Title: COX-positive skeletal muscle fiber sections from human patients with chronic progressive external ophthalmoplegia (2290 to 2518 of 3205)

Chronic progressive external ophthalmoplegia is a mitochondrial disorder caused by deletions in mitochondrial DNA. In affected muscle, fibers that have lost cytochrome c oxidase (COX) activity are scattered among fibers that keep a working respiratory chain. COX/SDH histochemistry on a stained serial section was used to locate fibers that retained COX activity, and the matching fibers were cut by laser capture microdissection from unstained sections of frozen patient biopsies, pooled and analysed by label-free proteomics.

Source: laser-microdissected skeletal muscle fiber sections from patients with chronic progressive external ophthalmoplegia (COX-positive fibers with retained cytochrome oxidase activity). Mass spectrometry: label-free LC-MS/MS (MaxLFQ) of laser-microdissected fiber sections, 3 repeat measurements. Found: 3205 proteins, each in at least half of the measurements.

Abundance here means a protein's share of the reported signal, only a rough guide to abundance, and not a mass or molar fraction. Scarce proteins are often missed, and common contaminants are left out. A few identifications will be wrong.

symbol	accession	name	amount (ppm)	found_in
APOO	Q9BUR5	MICOS complex subunit MIC26	1.8	2/3
A1BG	P04217	Alpha-1B-glycoprotein	1.8	2/3
KANK4	Q5T7N3	KN motif and ankyrin repeat domain-containing protein 4	1.8	2/3
MMS19	Q96T76	MMS19 nucleotide excision repair protein homolog	1.8	3/3
NDUFB8	O95169	NADH dehydrogenase [ubiquinone] 1 beta subcomplex subunit 8, mitochondrial	1.8	2/3
PPIB	P23284	Peptidyl-prolyl cis-trans isomerase B	1.8	3/3
SARNP	P82979	SAP domain-containing ribonucleoprotein	1.8	3/3
PCCB	P05166	Propionyl-CoA carboxylase beta chain, mitochondrial	1.8	3/3
OXA1L	Q15070	Mitochondrial inner membrane protein OXA1L	1.8	3/3
ARFIP1	P53367	Arfaptin-1	1.8	3/3
HARS1	P12081	Histidine--tRNA ligase, cytoplasmic	1.8	3/3
HNRNPR	O43390	Heterogeneous nuclear ribonucleoprotein R	1.8	3/3
DHX9	Q08211	ATP-dependent RNA helicase A	1.8	3/3
SUN1	O94901	SUN domain-containing protein 1	1.8	3/3
CTSG	P08311	Cathepsin G	1.8	3/3
DYNC1I2	Q13409	Cytoplasmic dynein 1 intermediate chain 2	1.8	3/3
PBK	Q96KB5	Lymphokine-activated killer T-cell-originated protein kinase	1.8	2/3
DPH5	Q9H2P9	Diphthine methyl ester synthase	1.8	3/3
VTN	P04004	Vitronectin	1.7	3/3
CHMP3	Q9Y3E7	Charged multivesicular body protein 3	1.7	3/3
TICAM2/TMED7	Q86XR7	TIR domain-containing adapter molecule 2	1.7	2/3
DCBLD1	Q8N8Z6	Discoidin, CUB and LCCL domain-containing protein 1	1.7	3/3
SUGT1	Q9Y2Z0	Protein SGT1 homolog	1.7	3/3
NAMPT	P43490	Nicotinamide phosphoribosyltransferase	1.7	3/3
FN3KRP	Q9HA64	Ketosamine-3-kinase	1.7	3/3
AMPD2	Q01433	AMP deaminase 2	1.7	2/3
CFAP97	Q9P2B7	Cilia- and flagella-associated protein 97	1.7	2/3
BICD2	Q8TD16	Protein bicaudal D homolog 2	1.7	2/3
TUT7	Q5VYS8	Terminal uridylyltransferase 7	1.7	2/3
SKI	P12755	Ski oncogene	1.7	2/3
HNRNPD	Q14103	Heterogeneous nuclear ribonucleoprotein D0	1.7	3/3
CRYL1	Q9Y2S2	Lambda-crystallin homolog	1.7	3/3
HSPBP1	Q9NZL4	Hsp70-binding protein 1	1.7	2/3
TPD52L1	Q16890	Tumor protein D53	1.7	3/3
LRRC8C	Q8TDW0	Volume-regulated anion channel subunit LRRC8C	1.7	2/3
RCC1	P18754	Regulator of chromosome condensation	1.7	3/3
PKN2	Q16513	Serine/threonine-protein kinase N2	1.7	3/3
MON2	Q7Z3U7	Protein MON2 homolog	1.7	2/3
SORD	Q00796	Sorbitol dehydrogenase	1.7	2/3
DDX31	Q9H8H2	ATP-dependent DNA helicase DDX31	1.7	2/3
SAFB	Q15424	Scaffold attachment factor B1	1.7	2/3
IPO11	Q9UI26	Importin-11	1.7	2/3
TAOK3	Q9H2K8	Serine/threonine-protein kinase TAO3	1.7	3/3
CBR3	O75828	Carbonyl reductase [NADPH] 3	1.7	3/3
JPT1	Q9UK76	Jupiter microtubule associated homolog 1	1.7	3/3
ANO4	Q32M45	Anoctamin-4	1.7	2/3
THOP1	P52888	Thimet oligopeptidase	1.7	3/3
MAPRE2	Q15555	Microtubule-associated protein RP/EB family member 2	1.7	3/3
FUBP3	Q96I24	Far upstream element-binding protein 3	1.7	2/3
MAK16	Q9BXY0	Protein MAK16 homolog	1.7	2/3
MFN2	O95140	Mitofusin-2	1.7	2/3
SLC25A24	Q6NUK1	Mitochondrial adenyl nucleotide antiporter SLC25A24	1.7	3/3
SKIC2	Q15477	Superkiller complex protein 2	1.7	3/3
FAF1	Q9UNN5	FAS-associated factor 1	1.7	3/3
CAPN2	P17655	Calpain-2 catalytic subunit	1.7	2/3
PIGR	P01833	Polymeric immunoglobulin receptor	1.7	2/3
RBM5	P52756	RNA-binding protein 5	1.7	3/3
ATP6V1B2	P21281	V-type proton ATPase subunit B, brain isoform	1.7	2/3
TMED2	Q15363	Transmembrane emp24 domain-containing protein 2	1.7	3/3
NSD3	Q9BZ95	Histone-lysine N-methyltransferase NSD3	1.7	2/3
SEPTIN5	Q99719	Septin-5	1.7	2/3
TATDN1	Q6P1N9	Deoxyribonuclease TATDN1	1.7	2/3
SNRPG/SNRPGP15	P62308	Small nuclear ribonucleoprotein G	1.7	2/3
TRMU	O75648	Mitochondrial tRNA-specific 2-thiouridylase 1	1.7	2/3
AARS2	Q5JTZ9	Alanine--tRNA ligase, mitochondrial	1.7	2/3
ANKRD35	Q8N283	Ankyrin repeat domain-containing protein 35	1.7	2/3
FTSJ3	Q8IY81	pre-rRNA 2'-O-ribose RNA methyltransferase FTSJ3	1.7	3/3
HNRNPU	Q00839	Heterogeneous nuclear ribonucleoprotein U	1.7	3/3
ZC3HAV1	Q7Z2W4	Zinc finger CCCH-type antiviral protein 1	1.6	3/3
SIRT3	Q9NTG7	NAD-dependent protein deacetylase sirtuin-3, mitochondrial	1.6	2/3
MAN2A2	P49641	Alpha-mannosidase 2x	1.6	3/3
STT3B	Q8TCJ2	Dolichyl-diphosphooligosaccharide--protein glycosyltransferase subunit STT3B	1.6	2/3
SH3BGRL3	Q9H299	SH3 domain-binding glutamic acid-rich-like protein 3	1.6	3/3
RSU1	Q15404	Ras suppressor protein 1	1.6	3/3
FAM98A	Q8NCA5	Protein FAM98A	1.6	2/3
BPTF	Q12830	Nucleosome-remodeling factor subunit BPTF	1.6	2/3
PLA2G15	Q8NCC3	Lysosomal phospholipase A and acyltransferase	1.6	2/3
BROX	Q5VW32	BRO1 domain-containing protein BROX	1.6	2/3
RPL21	P46778	Large ribosomal subunit protein eL21	1.6	2/3
LEMD2	Q8NC56	LEM domain-containing protein 2	1.6	3/3
ACAD8	Q9UKU7	Isobutyryl-CoA dehydrogenase, mitochondrial	1.6	2/3
S100A14	Q9HCY8	Protein S100-A14	1.6	2/3
NNMT	P40261	Nicotinamide N-methyltransferase	1.6	3/3
RCN2	Q14257	Reticulocalbin-2	1.6	2/3
CAMSAP2	Q08AD1	Calmodulin-regulated spectrin-associated protein 2	1.6	3/3
NIFK	Q9BYG3	MKI67 FHA domain-interacting nucleolar phosphoprotein	1.6	2/3
ASL	P04424	Argininosuccinate lyase	1.6	2/3
SCAMP3	O14828	Secretory carrier-associated membrane protein 3	1.6	2/3
UGGT1	Q9NYU2	UDP-glucose:glycoprotein glucosyltransferase 1	1.6	3/3
DEPTOR	Q8TB45	DEP domain-containing mTOR-interacting protein	1.6	2/3
FAH	P16930	Fumarylacetoacetase	1.6	2/3
EIF3C/EIF3CL	Q99613	Eukaryotic translation initiation factor 3 subunit C	1.6	3/3
DSTN	P60981	Destrin	1.6	3/3
QSOX1	O00391	Sulfhydryl oxidase 1	1.6	2/3
TFAM	Q00059	Transcription factor A, mitochondrial	1.6	2/3
FAHD2A	Q96GK7	Oxaloacetate tautomerase FAHD2A, mitochondrial	1.6	2/3
SNRNP70	P08621	U1 small nuclear ribonucleoprotein 70 kDa	1.6	2/3
NONO	Q15233	Non-POU domain-containing octamer-binding protein	1.6	2/3
PLGRKT	Q9HBL7	Plasminogen receptor (KT)	1.6	2/3
TMED10	P49755	Transmembrane emp24 domain-containing protein 10	1.6	3/3
CHMP4B	Q9H444	Charged multivesicular body protein 4b	1.6	3/3
PIKFYVE	Q9Y2I7	1-phosphatidylinositol 3-phosphate 5-kinase	1.6	2/3
ATP6V1A	P38606	V-type proton ATPase catalytic subunit A	1.6	3/3
TBC1D8	O95759	TBC1 domain family member 8	1.6	2/3
ITIH1	P19827	Inter-alpha-trypsin inhibitor heavy chain H1	1.6	2/3
SKIC3	Q6PGP7	Superkiller complex protein 3	1.6	3/3
EMC3	Q9P0I2	ER membrane protein complex subunit 3	1.6	2/3
XPO4	Q9C0E2	Exportin-4	1.6	3/3
NUDT18	Q6ZVK8	8-oxo-dGDP phosphatase NUDT18	1.6	2/3
SYNJ1	O43426	Synaptojanin-1	1.6	2/3
PTBP1	P26599	Polypyrimidine tract-binding protein 1	1.5	3/3
SUPT16H	Q9Y5B9	FACT complex subunit SPT16	1.5	3/3
MCM5	P33992	DNA replication licensing factor MCM5	1.5	2/3
IFRD2	Q12894	Interferon-related developmental regulator 2	1.5	2/3
PI4KA	P42356	Phosphatidylinositol 4-kinase alpha	1.5	3/3
SMARCA5	O60264	SWI/SNF-related matrix-associated actin-dependent regulator of chromatin subfamily A member 5	1.5	2/3
IMPDH1	P20839	Inosine-5'-monophosphate dehydrogenase 1	1.5	2/3
ABI1	Q8IZP0	Abl interactor 1	1.5	3/3
IARS1	P41252	Isoleucine--tRNA ligase, cytoplasmic	1.5	3/3
LRSAM1	Q6UWE0	E3 ubiquitin-protein ligase LRSAM1	1.5	2/3
BPGM	P07738	Bisphosphoglycerate mutase	1.5	3/3
NSF	P46459	Vesicle-fusing ATPase	1.5	3/3
ITIH5	Q86UX2	Inter-alpha-trypsin inhibitor heavy chain H5	1.5	3/3
HMGB2	P26583	High mobility group protein B2	1.5	3/3
ILF3	Q12906	Interleukin enhancer-binding factor 3	1.5	3/3
PPIL1	Q9Y3C6	Peptidyl-prolyl cis-trans isomerase-like 1	1.5	3/3
LAS1L	Q9Y4W2	Ribosomal biogenesis protein LAS1L	1.5	2/3
MCCC1	Q96RQ3	Methylcrotonoyl-CoA carboxylase subunit alpha, mitochondrial	1.5	2/3
EIF2B4	Q9UI10	Translation initiation factor eIF2B subunit delta	1.5	2/3
MFSD10	Q14728	Major facilitator superfamily domain-containing protein 10	1.5	2/3
STX4	Q12846	Syntaxin-4	1.5	3/3
NTAN1	Q96AB6	Protein N-terminal asparagine amidohydrolase	1.5	2/3
NUP98	P52948	Nuclear pore complex protein Nup98-Nup96	1.5	3/3
DCBLD2	Q96PD2	Discoidin, CUB and LCCL domain-containing protein 2	1.5	2/3
ITCH	Q96J02	E3 ubiquitin-protein ligase Itchy homolog	1.5	2/3
UHRF1	Q96T88	E3 ubiquitin-protein ligase UHRF1	1.5	3/3
SNRNP40	Q96DI7	U5 small nuclear ribonucleoprotein 40 kDa protein	1.5	3/3
STUB1	Q9UNE7	E3 ubiquitin-protein ligase CHIP	1.5	3/3
UBXN2B	Q14CS0	UBX domain-containing protein 2B	1.5	2/3
PITRM1	Q5JRX3	Presequence protease, mitochondrial	1.5	3/3
CKAP5	Q14008	Cytoskeleton-associated protein 5	1.5	2/3
AVEN	Q9NQS1	Cell death regulator Aven	1.5	2/3
RAB24	Q969Q5	Ras-related protein Rab-24	1.5	3/3
RABEPK	Q7Z6M1	Rab9 effector protein with kelch motifs	1.5	2/3
EMD	P50402	Emerin	1.5	3/3
NME7	Q9Y5B8	Nucleoside diphosphate kinase homolog 7	1.5	2/3
STEAP3	Q658P3	Metalloreductase STEAP3	1.5	2/3
GNAI2	P04899	Guanine nucleotide-binding protein G(i) subunit alpha-2	1.5	3/3
HSD17B4	P51659	Peroxisomal multifunctional enzyme type 2	1.5	2/3
AGFG1	P52594	Arf-GAP domain and FG repeat-containing protein 1	1.5	2/3
FERMT2	Q96AC1	Fermitin family homolog 2	1.5	3/3
RAB31	Q13636	Ras-related protein Rab-31	1.5	2/3
EIF2B2	P49770	Translation initiation factor eIF2B subunit beta	1.5	2/3
PPP2R5A	Q15172	Serine/threonine-protein phosphatase 2A 56 kDa regulatory subunit alpha isoform	1.5	3/3
CPS1	P31327	Carbamoyl-phosphate synthase [ammonia], mitochondrial	1.5	2/3
CPPED1	Q9BRF8	Serine/threonine-protein phosphatase CPPED1	1.5	3/3
SIN3A	Q96ST3	Paired amphipathic helix protein Sin3a	1.4	2/3
CNBP	P62633	CCHC-type zinc finger nucleic acid binding protein	1.4	2/3
VAT1	Q99536	Synaptic vesicle membrane protein VAT-1 homolog	1.4	3/3
SHMT2	P34897	Serine hydroxymethyltransferase, mitochondrial	1.4	2/3
GRPEL1	Q9HAV7	GrpE protein homolog 1, mitochondrial	1.4	2/3
MRPS22	P82650	Small ribosomal subunit protein mS22	1.4	2/3
PPP6R3	Q5H9R7	Serine/threonine-protein phosphatase 6 regulatory subunit 3	1.4	3/3
CCDC186	Q7Z3E2	Coiled-coil domain-containing protein 186	1.4	2/3
PSIP1	O75475	PC4 and SFRS1-interacting protein	1.4	3/3
GOLGA4	Q13439	Golgin subfamily A member 4	1.4	3/3
PFDN2	Q9UHV9	Prefoldin subunit 2	1.4	3/3
USP24	Q9UPU5	Ubiquitin carboxyl-terminal hydrolase 24	1.4	2/3
PLEKHA6	Q9Y2H5	Pleckstrin homology domain-containing family A member 6	1.4	2/3
RPL28	P46779	Large ribosomal subunit protein eL28	1.4	3/3
ARPC4	P59998	Actin-related protein 2/3 complex subunit 4	1.4	3/3
RNF123	Q5XPI4	E3 ubiquitin-protein ligase RNF123	1.4	2/3
LIG4	P49917	DNA ligase 4	1.4	2/3
ANAPC4	Q9UJX5	Anaphase-promoting complex subunit 4	1.4	2/3
ERBIN	Q96RT1	Erbin	1.4	3/3
MRPL13	Q9BYD1	Large ribosomal subunit protein uL13m	1.4	2/3
VPS25	Q9BRG1	Vacuolar protein-sorting-associated protein 25	1.4	3/3
ADGRL2	O95490	Adhesion G protein-coupled receptor L2	1.4	2/3
TELO2	Q9Y4R8	Telomere length regulation protein TEL2 homolog	1.4	3/3
DHX15	O43143	ATP-dependent RNA helicase DHX15	1.4	2/3
SPCS2	Q15005	Signal peptidase complex subunit 2	1.4	2/3
SLC12A2	P55011	Solute carrier family 12 member 2	1.4	3/3
YEATS2	Q9ULM3	YEATS domain-containing protein 2	1.4	2/3
SZRD1	Q7Z422	SUZ RNA-binding domain-containing	1.4	2/3
EIF3I	Q13347	Eukaryotic translation initiation factor 3 subunit I	1.4	3/3
RPIA	P49247	Ribose-5-phosphate isomerase	1.4	3/3
ALS2	Q96Q42	Alsin	1.4	2/3
ANKLE2	Q86XL3	Ankyrin repeat and LEM domain-containing protein 2	1.4	3/3
RALGAPA2	Q2PPJ7	Ral GTPase-activating protein subunit alpha-2	1.4	2/3
ZDHHC8	Q9ULC8	Palmitoyltransferase ZDHHC8	1.4	2/3
CARMIL1	Q5VZK9	F-actin-uncapping protein LRRC16A	1.4	2/3
RPA2	P15927	Replication protein A 32 kDa subunit	1.4	3/3
PRUNE2	Q8WUY3	Protein prune homolog 2	1.4	2/3
TAX1BP3	O14907	Tax1-binding protein 3	1.4	2/3
MTCL2	O94964	Microtubule cross-linking factor 2	1.4	2/3
RRP7A	Q9Y3A4	Ribosomal RNA-processing protein 7 homolog A	1.4	2/3
NFKB2	Q00653	Nuclear factor NF-kappa-B p100 subunit	1.4	2/3
METTL3	Q86U44	N(6)-adenosine-methyltransferase catalytic subunit METTL3	1.4	2/3
KNTC1	P50748	Kinetochore-associated protein 1	1.4	3/3
CKAP4	Q07065	Cytoskeleton-associated protein 4	1.4	3/3
PSMD8	P48556	26S proteasome non-ATPase regulatory subunit 8	1.4	3/3
NUP155	O75694	Nuclear pore complex protein Nup155	1.4	3/3
RBM28	Q9NW13	RNA-binding protein 28	1.4	2/3
APOE	P02649	Apolipoprotein E	1.4	3/3
CAND1	Q86VP6	Cullin-associated NEDD8-dissociated protein 1	1.4	3/3
CDC40	O60508	Pre-mRNA-processing factor 17	1.4	2/3
GOLIM4	O00461	Golgi integral membrane protein 4	1.4	2/3
GALNT1	Q10472	Polypeptide N-acetylgalactosaminyltransferase 1	1.4	2/3
CKAP2L	Q8IYA6	Cytoskeleton-associated protein 2-like	1.4	2/3
DIP2A	Q14689	Disco-interacting protein 2 homolog A	1.4	2/3
CCDC3	Q9BQI4	Coiled-coil domain-containing protein 3	1.4	2/3
ZC3H14	Q6PJT7	Zinc finger CCCH domain-containing protein 14	1.4	3/3
PLIN1	O60240	Perilipin-1	1.4	3/3
NEBL	O76041	Nebulette	1.4	2/3
OSBP	P22059	Oxysterol-binding protein 1	1.4	3/3
PRPF4	O43172	U4/U6 small nuclear ribonucleoprotein Prp4	1.4	2/3
PTGES3	Q15185	Prostaglandin E synthase 3	1.4	2/3
WNK1	Q9H4A3	Serine/threonine-protein kinase WNK1	1.3	2/3
SUGP2	Q8IX01	SURP and G-patch domain-containing protein 2	1.3	2/3
ZC2HC1A	Q96GY0	Zinc finger C2HC domain-containing protein 1A	1.3	2/3
ZBTB20	Q9HC78	Zinc finger and BTB domain-containing protein 20	1.3	2/3
BOP1	Q14137	Ribosome biogenesis protein BOP1	1.3	3/3
CSNK1G1	Q9HCP0	Casein kinase I isoform gamma-1	1.3	2/3
UBAP2	Q5T6F2	Ubiquitin-associated protein 2	1.3	2/3
MAP2K2	P36507	Dual specificity mitogen-activated protein kinase kinase 2	1.3	2/3
ASB5	Q8WWX0	Ankyrin repeat and SOCS box protein 5	1.3	2/3
DDX46	Q7L014	Probable ATP-dependent RNA helicase DDX46	1.3	3/3
PSMD7	P51665	26S proteasome non-ATPase regulatory subunit 7	1.3	3/3
KTN1	Q86UP2	Kinectin	1.3	3/3